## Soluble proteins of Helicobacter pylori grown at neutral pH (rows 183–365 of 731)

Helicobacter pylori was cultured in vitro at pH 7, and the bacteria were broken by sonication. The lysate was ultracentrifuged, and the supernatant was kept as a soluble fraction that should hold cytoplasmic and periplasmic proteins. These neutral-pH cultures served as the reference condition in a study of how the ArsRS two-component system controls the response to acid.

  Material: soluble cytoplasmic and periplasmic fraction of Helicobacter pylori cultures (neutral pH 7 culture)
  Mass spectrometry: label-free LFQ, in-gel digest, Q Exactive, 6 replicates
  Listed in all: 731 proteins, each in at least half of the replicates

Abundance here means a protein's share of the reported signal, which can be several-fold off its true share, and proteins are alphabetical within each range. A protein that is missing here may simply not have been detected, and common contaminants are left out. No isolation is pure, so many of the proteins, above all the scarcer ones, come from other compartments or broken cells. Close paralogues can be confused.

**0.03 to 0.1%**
  HP0006 (pantoate-beta-alanine ligase (panC) [6.3.2.1] {Helicobacter pylori 26695})
  HP0020 (carboxynorspermidine decarboxylase (nspC) {Helicobacter pylori 26695})
  HP0043 (mannose-6-phosphate isomerase (pmi) {Helicobacter pylori 26695})
  HP0044 (GDP-D-mannose dehydratase (rfbD) {Helicobacter pylori 26695})
  HP0045 (nodulation protein (nolK) {Helicobacter pylori 26695})
  HP0049 (hypothetical protein {Helicobacter pylori 26695})
  HP0068 (urease accessory protein (ureG) {Helicobacter pylori 26695})
  HP0083 (ribosomal protein S9 (rpsI) {Helicobacter pylori 26695})
  HP0084 (ribosomal protein L13 (rplM) {Helicobacter pylori 26695})
  HP0088 (RNA polymerase sigma-70 factor (rpoD) {Helicobacter pylori 26695})
  HP0089 (pfs protein (pfs) {Helicobacter pylori 26695})
  HP0099 (methyl-accepting chemotaxis protein (tlpA) {Helicobacter pylori 26695})
  HP0105 (conserved hypothetical protein {Helicobacter pylori 26695})
  HP0107 (cysteine synthetase (cysK) {Helicobacter pylori 26695})
  HP0110 (co-chaperone and heat shock protein (grpE) {Helicobacter pylori 26695})
  HP0132 (L-serine deaminase (sdaA) {Helicobacter pylori 26695})
  HP0134 (3-deoxy-D-arabino-heptulosonate 7-phosphate synthase (dhs1) {Helicobacter pylori 26695})
  HP0160 (penicillin-binding protein 4 {Helicobacter pylori 26695})
  HP0163 (delta-aminolevulinic acid dehydratase (hemB) {Helicobacter pylori 26695})
  HP0166 (response regulator (ompR) {Helicobacter pylori 26695})
  HP0170 (hypothetical protein {Helicobacter pylori 26695})
  HP0196 (UDP-3-0-(3-hydroxymyristoyl) glucosamine N-acyltransferase (lpxD) {Helicobacter pylori 26695})
  HP0201 (fatty acid-phospholipid synthesis protein (plsX) {Helicobacter pylori 26695})
  HP0207 (ATP-binding protein (mpr) {Helicobacter pylori 26695})
  HP0213 (glucose inhibited division protein (gidA) {Helicobacter pylori 26695})
  HP0218 (hypothetical protein {Helicobacter pylori 26695})
  HP0235 (conserved hypothetical secreted protein {Helicobacter pylori 26695})
  HP0238 (prolyl-tRNA synthetase (proS) [6.1.1.15] {Helicobacter pylori 26695})
  HP0255 (adenylosuccinate synthetase (purA) [6.3.4.4] {Helicobacter pylori 26695})
  HP0283 (3-dehydroquinate synthase (aroB) {Helicobacter pylori 26695})
  HP0304 (hypothetical protein {Helicobacter pylori 26695})
  HP0349 (CTP synthetase (pyrG) [6.3.4.2] {Helicobacter pylori 26695})
  HP0360 (UDP-glucose 4-epimerase {Helicobacter pylori 26695})
  HP0371 (biotin carboxyl carrier protein (fabE) {Helicobacter pylori 26695})
  HP0377 (thiol:disulfide interchange protein (dsbC), putative {Helicobacter pylori 26695})
  HP0392 (histidine kinase (cheA) {Helicobacter pylori 26695})
  HP0401 (3-phosphoshikimate 1-carboxyvinyltransferase (aroA) {Helicobacter pylori 26695})
  HP0403 (phenylalanyl-tRNA synthetase, alpha subunit (pheS) [6.1.1.20] {Helicobacter pylori 26695})
  HP0501 (DNA gyrase, sub B (gyrB) {Helicobacter pylori 26695})
  HP0508 (hypothetical protein {Helicobacter pylori 26695})
  HP0509 (glycolate oxidase subunit (glcD) {Helicobacter pylori 26695})
  HP0510 (dihydrodipicolinate reductase (dapB) [1.3.1.26] {Helicobacter pylori 26695})
  HP0514 (ribosomal protein L9 (rplI) {Helicobacter pylori 26695})
  HP0559 (acyl carrier protein (acpP) {Helicobacter pylori 26695})
  HP0564 (hypothetical protein {Helicobacter pylori 26695})
  HP0591 (ferredoxin oxidoreductase, gamma subunit {Helicobacter pylori 26695})
  HP0618 (adenylate kinase (adk) {Helicobacter pylori 26695})
  HP0623 (UDP-N-acetylmuramate-alanine ligase (murC) {Helicobacter pylori 26695})
  HP0624 (solute-binding signature and mitochondrial signature protein (aspB) {Helicobacter pylori 26695})
  HP0632 (quinone-reactive Ni-Fe hydrogenase, large subunit (hydB) {Helicobacter pylori 26695})
  HP0642 (NAD(P)H-flavin oxidoreductase {Helicobacter pylori 26695})
  HP0646 (UDP-glucose pyrophosphorylase (galU) {Helicobacter pylori 26695})
  HP0679 (lipopolysaccharide biosynthesis protein (wbpB) {Helicobacter pylori 26695})
  HP0757 (beta-alanine synthetase homolog {Helicobacter pylori 26695})
  HP0773 (hypothetical protein {Helicobacter pylori 26695})
  HP0794 (ATP-dependent Clp protease, proteolytic subunit ClpP (clpP) [3.4.21.92] {Helicobacter pylori 26695})
  HP0835 (histone-like DNA-binding protein HU (hup) {Helicobacter pylori 26695})
  HP0850 (type I restriction enzyme M protein (hsdM) {Helicobacter pylori 26695})
  HP0858 (ADP-heptose synthase (rfaE) {Helicobacter pylori 26695})
  HP0865 (deoxyuridine 5-triphosphate nucleotidohydrolase (dut) {Helicobacter pylori 26695})
  HP0871 (CDP-diglyceride hydrolase (cdh) {Helicobacter pylori 26695})
  HP0884 (hypothetical protein {Helicobacter pylori 26695})
  HP0960 (glycyl-tRNA synthetase, alpha subunit (glyQ) [6.1.1.14] {Helicobacter pylori 26695})
  HP0972 (glycyl-tRNA synthetase, beta subunit (glyS) [6.1.1.14] {Helicobacter pylori 26695})
  HP0973 (hypothetical protein {Helicobacter pylori 26695})
  HP1010 (polyphosphate kinase (ppk) {Helicobacter pylori 26695})
  HP1058 (3-methyl-2-oxobutanoate hydroxymethyltransferase (panB) [2.1.2.11] {Helicobacter pylori 26695})
  HP1079 (hypothetical protein {Helicobacter pylori 26695})
  HP1101 (glucose-6-phosphate dehydrogenase (g6pD) {Helicobacter pylori 26695})
  HP1147 (ribosomal protein L19 (rpl1S) {Helicobacter pylori 26695})
  HP1173 (hypothetical protein {Helicobacter pylori 26695})
  HP1193 (aldo-keto reductase, putative {Helicobacter pylori 26695})
  HP1199 (ribosomal protein L7-L12 (rplL) {Helicobacter pylori 26695})
  HP1200 (ribosomal protein L10 (rplJ) {Helicobacter pylori 26695})
  HP1241 (alanyl-tRNA synthetase (alaS) [6.1.1.7] {Helicobacter pylori 26695})
  HP1245 (single-strand DNA-binding protein (ssb) {Helicobacter pylori 26695})
  HP1253 (tryptophanyl-tRNA synthetase (trpS) [6.1.1.2] {Helicobacter pylori 26695})
  HP1256 (ribosome releasing factor (frr) {Helicobacter pylori 26695})
  HP1263 (NADH-ubiquinone oxidoreductase, NQO4 subunit (NQO4) {Helicobacter pylori 26695})
  HP1265 (hypothetical protein {Helicobacter pylori 26695})
  HP1266 (NADH-ubiquinone oxidoreductase, NQO3 subunit (NQO3) {Helicobacter pylori 26695})
  HP1278 (tryptophan synthase, beta subunit (trpB) [4.2.1.20] {Helicobacter pylori 26695})
  HP1287 (transcriptional regulator (tenA) {Helicobacter pylori 26695})
  HP1292 (ribosomal protein L17 (rplQ) {Helicobacter pylori 26695})
  HP1296 (ribosomal protein S13 (rpsM) {Helicobacter pylori 26695})
  HP1301 (ribosomal protein L15 (rplO) {Helicobacter pylori 26695})
  HP1302 (ribosomal protein S5 (rpsE) {Helicobacter pylori 26695})
  HP1303 (ribosomal protein L18 (rplR) {Helicobacter pylori 26695})
  HP1305 (ribosomal protein S8 (rpsH) {Helicobacter pylori 26695})
  HP1307 (ribosomal protein L5 (rplE) {Helicobacter pylori 26695})
  HP1309 (ribosomal protein L14 (rplN) {Helicobacter pylori 26695})
  HP1310 (ribosomal protein S17 (rpsQ) {Helicobacter pylori 26695})
  HP1314 (ribosomal protein L22 (rplV) {Helicobacter pylori 26695})
  HP1345 (phosphoglycerate kinase {Helicobacter pylori 26695})
  HP1355 (nicotinate-nucleotide pyrophosphorylase (nadC) [2.4.2.19] {Helicobacter pylori 26695})
  HP1430 (conserved hypothetical ATP-binding protein {Helicobacter pylori 26695})
  HP1434 (formyltetrahydrofolate hydrolase (purU) {Helicobacter pylori 26695})
  HP1441 (peptidyl-prolyl cis-trans isomerase B, cyclosporin-type rotamase (ppi) {Helicobacter pylori 26695})
  HP1461 (cytochrome c551 peroxidase {Helicobacter pylori 26695})
  HP1513 (selenocysteine synthase SelA, putative {Helicobacter pylori 26695})
  HP1532 (glucosamine fructose-6-phosphate aminotransferase (isomerizing) (glmS) {Helicobacter pylori 26695})
  HP1574 (riboflavin synthase alpha subunit (ribC) [2.5.1.9] {Helicobacter pylori 26695})

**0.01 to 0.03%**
  HP0002 (6,7-dimethyl-8-ribityllumazine synthase (ribE) [6.3.3.-] {Helicobacter pylori 26695})
  HP0005 (orotidine 5-phosphate decarboxylase (pyrF) {Helicobacter pylori 26695})
  HP0025 (outer membrane protein (omp2) {Helicobacter pylori 26695})
  HP0075 (urease protein (ureC) {Helicobacter pylori 26695})
  HP0091 (type II restriction enzyme R protein (hsdR) {Helicobacter pylori 26695})
  HP0126 (ribosomal protein L20 (rplT) {Helicobacter pylori 26695})
  HP0130 (hypothetical protein {Helicobacter pylori 26695})
  HP0136 (bacterioferritin comigratory protein (bcp) {Helicobacter pylori 26695})
  HP0139 (conserved hypothetical secreted protein {Helicobacter pylori 26695})
  HP0162 (conserved hypothetical protein {Helicobacter pylori 26695})
  HP0178 (spore coat polysaccharide biosynthesis protein E {Helicobacter pylori 26695})
  HP0191 (fumarate reductase, iron-sulfur subunit (frdB) {Helicobacter pylori 26695})
  HP0198 (nucleoside diphosphate kinase (ndk) {Helicobacter pylori 26695})
  HP0211 (conserved hypothetical secreted protein {Helicobacter pylori 26695})
  HP0266 (dihydroorotase (pyrC) {Helicobacter pylori 26695})
  HP0281 (tRNA-guanine transglycosylase (tgt) [2.4.2.29] {Helicobacter pylori 26695})
  HP0296 (ribosomal protein L21 (rplU) {Helicobacter pylori 26695})
  HP0309 (conserved hypothetical protein {Helicobacter pylori 26695})
  HP0317 (outer membrane protein (omp9) {Helicobacter pylori 26695})
  HP0364 (ribonucleoside diphosphate reductase, beta subunit (nrdB) {Helicobacter pylori 26695})
  HP0372 (deoxycytidine triphosphate deaminase (dcd) {Helicobacter pylori 26695})
  HP0396 (conserved hypothetical protein {Helicobacter pylori 26695})
  HP0405 (nifS-like protein {Helicobacter pylori 26695})
  HP0468 (conserved hypothetical protein {Helicobacter pylori 26695})
  HP0476 (glutamyl-tRNA synthetase (gltX-1) [6.1.1.17] {Helicobacter pylori 26695})
  HP0491 (ribosomal protein L28 (rpmB) {Helicobacter pylori 26695})
  HP0515 (heat shock protein (hslV) {Helicobacter pylori 26695})
  HP0518 (conserved hypothetical secreted protein {Helicobacter pylori 26695})
  HP0562 (ribosomal protein S21 (rpsU) {Helicobacter pylori 26695})
  HP0572 (adenine phosphoribosyltransferase (apt) {Helicobacter pylori 26695})
  HP0581 (dihydroorotase (pyrC) {Helicobacter pylori 26695})
  HP0654 (conserved hypothetical protein {Helicobacter pylori 26695})
  HP0665 (oxygen-independent coproporphyrinogen III oxidase (hemN) {Helicobacter pylori 26695})
  HP0683 (UDP-N-acetylglucosamine pyrophosphorylase (glmU) {Helicobacter pylori 26695})
  HP0688 (hypothetical protein {Helicobacter pylori 26695})
  HP0710 (conserved hypothetical protein {Helicobacter pylori 26695})
  HP0738 (D-alanine:D-alanine ligase A (ddlA) {Helicobacter pylori 26695})
  HP0774 (tyrosyl-tRNA synthetase (tyrS) [6.1.1.1] {Helicobacter pylori 26695})
  HP0786 (preprotein translocase subunit (secA) {Helicobacter pylori 26695})
  HP0793 (peptide deformylase (def) [3.5.1.88] {Helicobacter pylori 26695})
  HP0802 (GTP cyclohydrolase II (ribA) [3.5.4.25] {Helicobacter pylori 26695})
  HP0840 (flaA1 protein {Helicobacter pylori 26695})
  HP0902 (hypothetical protein {Helicobacter pylori 26695})
  HP0912 (outer membrane protein (omp20) {Helicobacter pylori 26695})
  HP0919 (carbamoyl-phosphate synthase (glutamine-hydrolysing) (pyrAb) {Helicobacter pylori 26695})
  HP0921 (glyceraldehyde-3-phosphate dehydrogenase (gap) {Helicobacter pylori 26695})
  HP0926 (conserved hypothetical protein {Helicobacter pylori 26695})
  HP0929 (geranyltranstransferase (ispA) {Helicobacter pylori 26695})
  HP0953 (hypothetical protein {Helicobacter pylori 26695})
  HP1014 (7-alpha-hydroxysteroid dehydrogenase (hdhA) {Helicobacter pylori 26695})
  HP1021 (response regulator {Helicobacter pylori 26695})
  HP1027 (ferric uptake regulation protein (fur) {Helicobacter pylori 26695})
  HP1040 (ribosomal protein S15 (rpsO) {Helicobacter pylori 26695})
  HP1042 (hypothetical protein {Helicobacter pylori 26695})
  HP1043 (response regulator {Helicobacter pylori 26695})
  HP1048 (translation initiation factor IF-2 (infB) {Helicobacter pylori 26695})
  HP1084 (aspartate transcarbamoylase (pyrB) {Helicobacter pylori 26695})
  HP1099 (2-keto-3-deoxy-6-phosphogluconate aldolase (eda) [ ] {Helicobacter pylori 26695})
  HP1109 (pyruvate ferredoxin oxidoreductase, delta subunit {Helicobacter pylori 26695})
  HP1123 (peptidyl-prolyl cis-trans isomerase, FKBP-type rotamase (slyD) {Helicobacter pylori 26695})
  HP1166 (glucose-6-phosphate isomerase (pgi) {Helicobacter pylori 26695})
  HP1172 (glutamine ABC transporter, periplasmic glutamine-binding protein (glnH) {Helicobacter pylori 26695})
  HP1177 (outer membrane protein (omp27) {Helicobacter pylori 26695})
  HP1178 (purine-nucleoside phosphorylase (deoD) [2.4.2.1] {Helicobacter pylori 26695})
  HP1179 (phosphopentomutase (deoB) {Helicobacter pylori 26695})
  HP1190 (histidyl-tRNA synthetase (hisS) [6.1.1.21] {Helicobacter pylori 26695})
  HP1202 (ribosomal protein L11 (rplK) {Helicobacter pylori 26695})
  HP1244 (ribosomal protein S18 (rpsR) {Helicobacter pylori 26695})
  HP1262 (NADH-ubiquinone oxidoreductase, NQO5 subunit (NQO5) {Helicobacter pylori 26695})
  HP1295 (ribosomal protein S11 (rpsK) {Helicobacter pylori 26695})
  HP1312 (ribosomal protein L16 (rplP) {Helicobacter pylori 26695})
  HP1315 (ribosomal protein S19 (rpsS) {Helicobacter pylori 26695})
  HP1317 (ribosomal protein L23 (rplW) {Helicobacter pylori 26695})
  HP1334 (hypothetical protein {Helicobacter pylori 26695})
  HP1376 ((3R)-hydroxymyristoyl-(acyl carrier protein) dehydratase (fabZ) {Helicobacter pylori 26695})
  HP1379 (ATP-dependent protease (lon) {Helicobacter pylori 26695})
  HP1512 (iron-regulated outer membrane protein (frpB) {Helicobacter pylori 26695})
  HP1514 (transcription termination factor NusA (nusA) {Helicobacter pylori 26695})
  HP1526 (exodeoxyribonuclease (lexA) [3.1.11.2] {Helicobacter pylori 26695})
  HP1527 (hypothetical protein {Helicobacter pylori 26695})
  HP1533 (thymidylate synthase, flavin-dependent (thyX) [2.1.1.148] {Helicobacter pylori 26695})